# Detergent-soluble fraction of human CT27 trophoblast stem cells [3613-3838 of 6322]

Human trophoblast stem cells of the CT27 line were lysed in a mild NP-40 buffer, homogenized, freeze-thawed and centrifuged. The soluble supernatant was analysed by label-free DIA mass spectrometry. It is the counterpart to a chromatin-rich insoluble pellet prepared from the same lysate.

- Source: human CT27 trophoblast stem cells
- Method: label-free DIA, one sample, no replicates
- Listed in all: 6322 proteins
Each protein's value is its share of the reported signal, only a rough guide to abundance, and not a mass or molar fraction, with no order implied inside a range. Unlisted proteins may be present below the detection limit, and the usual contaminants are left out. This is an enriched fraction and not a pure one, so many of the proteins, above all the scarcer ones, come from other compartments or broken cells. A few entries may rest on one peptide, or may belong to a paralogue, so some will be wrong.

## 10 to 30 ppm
ACSS3 (Acyl-CoA synthetase short-chain family member 3, mitochondrial); AGTRAP (Type-1 angiotensin II receptor-associated protein); ANKLE2 (Ankyrin repeat and LEM domain-containing protein 2); ANKRD17 (Ankyrin repeat domain-containing protein 17); AP3M1 (AP-3 complex subunit mu-1); ARFGEF1 (Brefeldin A-inhibited guanine nucleotide-exchange protein 1); ARHGEF7 (Rho guanine nucleotide exchange factor 7); ARL2 (ADP-ribosylation factor-like protein 2); ARL3 (ADP-ribosylation factor-like protein 3); ARL6IP4 (ADP-ribosylation factor-like protein 6-interacting protein 4).
ARMC8 (Armadillo repeat-containing protein 8); ARPP19 (cAMP-regulated phosphoprotein 19); ASCC2 (Activating signal cointegrator 1 complex subunit 2); ATP13A3 (Polyamine-transporting ATPase 13A3); ATPAF1 (ATP synthase mitochondrial F1 complex assembly factor 1); BRIX1 (Ribosome biogenesis protein BRX1 homolog); BROX (BRO1 domain-containing protein BROX); C1D (Nuclear nucleic acid-binding protein C1D); C1GALT1 (Glycoprotein-N-acetylgalactosamine 3-beta-galactosyltransferase 1); CBLB (E3 ubiquitin-protein ligase CBL-B).
CCDC12 (Coiled-coil domain-containing protein 12); CCDC22 (Coiled-coil domain-containing protein 22); CCZ1B/CCZ1 (Vacuolar fusion protein CCZ1 homolog B); CDC16 (Cell division cycle protein 16 homolog); CDCA2 (Cell division cycle-associated protein 2); CDK5 (Cyclin-dependent kinase 5); CDS2 (Phosphatidate cytidylyltransferase 2); CERS4 (Ceramide synthase 4); CGGBP1 (CGG triplet repeat-binding protein 1); CHMP2A (Charged multivesicular body protein 2a).
CHMP2B (Charged multivesicular body protein 2b); CHST14 (Carbohydrate sulfotransferase 14); CHTF18 (Chromosome transmission fidelity protein 18 homolog); CIT (Citron Rho-interacting kinase); CLN5 (Bis(monoacylglycero)phosphate synthase CLN5); COG1 (Conserved oligomeric Golgi complex subunit 1); COMMD9 (COMM domain-containing protein 9); COMTD1 (Catechol O-methyltransferase domain-containing protein 1); CTCF (Transcriptional repressor CTCF); CTTNBP2NL (CTTNBP2 N-terminal-like protein).
CUL1 (Cullin-1); CUL2 (Cullin-2); CUX1 (Homeobox protein cut-like 1); CWF19L2 (CWF19-like protein 2); DAGLB (Diacylglycerol lipase-beta); DCAKD (Dephospho-CoA kinase domain-containing protein); DCP1A (mRNA-decapping enzyme 1A); DDX43 (Probable ATP-dependent RNA helicase DDX43); DIP2B (Disco-interacting protein 2 homolog B); DNPEP (Aspartyl aminopeptidase).
DYM (Dymeclin); EDEM3 (ER degradation-enhancing alpha-mannosidase-like protein 3); EFL1 (Elongation factor-like GTPase 1); EIF2AK4 (eIF-2-alpha kinase GCN2); ELF1 (ETS-related transcription factor Elf-1); ELP3 (Elongator complex protein 3); ENTPD4 (Ectonucleoside triphosphate diphosphohydrolase 4); EPHX1 (Epoxide hydrolase 1); EPN2 (Epsin-2); ERICH1 (Glutamate-rich protein 1).
ESRP2 (Epithelial splicing regulatory protein 2); FBXO7 (F-box only protein 7); FKBP15 (FK506-binding protein 15); FRMD6 (FERM domain-containing protein 6); G6PC3 (Glucose-6-phosphatase 3); GALNS (N-acetylgalactosamine-6-sulfatase); GEMIN6 (Gem-associated protein 6); GET4 (Golgi to ER traffic protein 4 homolog); GSKIP (GSK3B-interacting protein); GTSF1 (Gametocyte-specific factor 1).
GUF1 (Translation factor GUF1, mitochondrial); HACL1 (2-hydroxyacyl-CoA lyase 1); HECTD3 (E3 ubiquitin-protein ligase HECTD3); HLA-H (Putative HLA class I histocompatibility antigen, alpha chain H); HSPA14 (Heat shock 70 kDa protein 14); IKBKG (NF-kappa-B essential modulator); INTS5 (Integrator complex subunit 5); IRF2BP2 (Interferon regulatory factor 2-binding protein 2); IVNS1ABP (Influenza virus NS1A-binding protein); KIF20A (Kinesin-like protein KIF20A).
KIF4A (Chromosome-associated kinesin KIF4A); KLC4 (Kinesin light chain 4); KPNA1 (Importin subunit alpha-5); KRR1 (KRR1 small subunit processome component homolog); LARGE2 (Xylosyl- and glucuronyltransferase LARGE2); LDLRAP1 (Low density lipoprotein receptor adapter protein 1); LGALS8 (Galectin-8); LMAN2L (VIP36-like protein); LMBRD2 (G-protein coupled receptor-associated protein LMBRD2); LMTK2 (Serine/threonine-protein kinase LMTK2).
LOXL2 (Lysyl oxidase homolog 2); LRRC20 (Leucine-rich repeat-containing protein 20); LRRC8E (Volume-regulated anion channel subunit LRRC8E); MACO1 (Macoilin); MAP2K4 (Dual specificity mitogen-activated protein kinase kinase 4); MAPKAPK5 (MAP kinase-activated protein kinase 5); MARK2 (Serine/threonine-protein kinase MARK2); MCCC1 (Methylcrotonoyl-CoA carboxylase subunit alpha, mitochondrial); MED20 (Mediator of RNA polymerase II transcription subunit 20); MED7 (Mediator of RNA polymerase II transcription subunit 7).
MED9 (Mediator of RNA polymerase II transcription subunit 9); MGST1 (Microsomal glutathione S-transferase 1); MIS18A (Protein Mis18-alpha); MLLT1 (Protein ENL); MNAT1 (CDK-activating kinase assembly factor MAT1); MPG (DNA-3-methyladenine glycosylase); MPHOSPH6 (M-phase phosphoprotein 6); MRPL10 (Large ribosomal subunit protein uL10m); MRPL20 (Large ribosomal subunit protein bL20m); MRPL33 (Large ribosomal subunit protein bL33m).
MTHFS (5-formyltetrahydrofolate cyclo-ligase); MYO5B (Unconventional myosin-Vb); NAGLU (Alpha-N-acetylglucosaminidase); NBAS (NBAS subunit of NRZ tethering complex); NCOA6 (Nuclear receptor coactivator 6); NDUFAF1 (Complex I intermediate-associated protein 30, mitochondrial); NDUFAF7 (Protein arginine methyltransferase NDUFAF7, mitochondrial); NECAP2 (Adaptin ear-binding coat-associated protein 2); NEMP1 (Nuclear envelope integral membrane protein 1); NFRKB (Nuclear factor related to kappa-B-binding protein).
NOTCH1 (Neurogenic locus notch homolog protein 1); NRBP1 (Nuclear receptor-binding protein); NRDC (Nardilysin); NRP2 (Neuropilin-2); NSD1 (Histone-lysine N-methyltransferase, H3 lysine-36 specific); OSBPL9 (Oxysterol-binding protein-related protein 9); OSTM1 (Osteopetrosis-associated transmembrane protein 1); OVCA2 (Esterase OVCA2); P3H2 (Prolyl 3-hydroxylase 2); PAIP2 (Polyadenylate-binding protein-interacting protein 2).
PAK4 (Serine/threonine-protein kinase PAK 4); PAM (Peptidyl-glycine alpha-amidating monooxygenase); PBDC1 (Protein PBDC1); PBRM1 (Protein polybromo-1); PCF11 (Pre-mRNA cleavage complex 2 protein Pcf11); PEAK1 (Inactive tyrosine-protein kinase PEAK1); PEX19 (Peroxisomal biogenesis factor 19); PHAX (Phosphorylated adapter RNA export protein); PHC2 (Polyhomeotic-like protein 2); PHF6 (PHD finger protein 6).
PHLDA2 (Pleckstrin homology-like domain family A member 2); PIR (Pirin); PLD2 (Phospholipase D2); PLSCR3 (Phospholipid scramblase 3); PLXNB1 (Plexin-B1); PPFIA1 (Liprin-alpha-1); PPHLN1 (Periphilin-1); PPIE (Peptidyl-prolyl cis-trans isomerase E); PPME1 (Protein phosphatase methylesterase 1); PRNP (Major prion protein).
PROSER2 (Proline and serine-rich protein 2); PTOV1 (Prostate tumor-overexpressed gene 1 protein); PTPMT1 (Phosphatidylglycerophosphatase and protein-tyrosine phosphatase 1); PTPRA (Receptor-type tyrosine-protein phosphatase alpha); RAB29 (Ras-related protein Rab-7L1); RAB3A (Ras-related protein Rab-3A); RAB43 (Ras-related protein Rab-43); RAC3 (Ras-related C3 botulinum toxin substrate 3); RBBP6 (E3 ubiquitin-protein ligase RBBP6); RBM33 (RNA-binding protein 33).
RHOT1 (Mitochondrial Rho GTPase 1); RNF126 (E3 ubiquitin-protein ligase RNF126); RNF181 (E3 ubiquitin-protein ligase RNF181); RRM2B (Ribonucleoside-diphosphate reductase subunit M2 B); RTCA (RNA 3'-terminal phosphate cyclase); RTL8C (Retrotransposon Gag-like protein 8C); RTN4IP1 (NAD(P)H oxidoreductase RTN4IP1, mitochondrial); SBNO1 (Protein strawberry notch homolog 1); SDHAF2 (Succinate dehydrogenase assembly factor 2, mitochondrial); SEH1L (Nucleoporin SEH1).
SEPTIN10 (Septin-10); SFSWAP (Splicing factor, suppressor of white-apricot homolog); SIKE1 (Suppressor of IKBKE 1); SIPA1 (Signal-induced proliferation-associated protein 1); SIPA1L1 (Signal-induced proliferation-associated 1-like protein 1); SKI (Ski oncogene); SLC25A11 (Mitochondrial 2-oxoglutarate/malate carrier protein); SLC30A9 (Proton-coupled zinc antiporter SLC30A9, mitochondrial); SLC35E1 (Solute carrier family 35 member E1); SLC38A1 (Sodium-coupled neutral amino acid symporter 1).
SLC7A7 (Y+L amino acid transporter 1); SMARCD2 (SWI/SNF-related matrix-associated actin-dependent regulator of chromatin subfamily D member 2); SORD (Sorbitol dehydrogenase); SPART (Spartin); SPATS2L (SPATS2-like protein); SPDL1 (Protein Spindly); SPG21 (Maspardin); SPIN1 (Spindlin-1); SPR (Sepiapterin reductase); STAM2 (Signal transducing adapter molecule 2).
STARD3NL (STARD3 N-terminal-like protein); STAU2 (Double-stranded RNA-binding protein Staufen homolog 2); STX17 (Syntaxin-17); SULF2 (Extracellular sulfatase Sulf-2); SUMF1 (Formylglycine-generating enzyme); SUZ12 (Polycomb protein SUZ12); SYNPO (Synaptopodin); TAOK3 (Serine/threonine-protein kinase TAO3); TATDN1 (Deoxyribonuclease TATDN1); TFIP11 (Tuftelin-interacting protein 11).
THUMPD1 (THUMP domain-containing protein 1); TIA1 (Cytotoxic granule associated RNA binding protein TIA1); TIMM21 (Mitochondrial import inner membrane translocase subunit Tim21); TIMP1 (Metalloproteinase inhibitor 1); TMEM177 (Transmembrane protein 177); TMEM222 (Transmembrane protein 222); TRIM4 (E3 ubiquitin-protein ligase TRIM4); TRMT5 (tRNA (guanine(37)-N(1))-methyltransferase); TRRAP (Transformation/transcription domain-associated protein); TSC22D1 (TSC22 domain family protein 1).
VAMP2 (Vesicle-associated membrane protein 2); VPS16 (Vacuolar protein sorting-associated protein 16 homolog); VPS45 (Vacuolar protein sorting-associated protein 45); WASH3P/WASH2P (Putative WAS protein family homolog 3); WASHC4 (WASH complex subunit 4); WDR11 (WD repeat-containing protein 11); WFDC2 (WAP four-disulfide core domain protein 2); WRNIP1 (ATPase WRNIP1); XPO4 (Exportin-4); XPO7 (Exportin-7).
XPOT (Exportin-T); ZDHHC17 (Palmitoyltransferase ZDHHC17); ZMYM4 (Zinc finger MYM-type protein 4); ZNF217 (Zinc finger protein 217); ZNF318 (Zinc finger protein 318); ZNF622 (Cytoplasmic 60S subunit biogenesis factor ZNF622).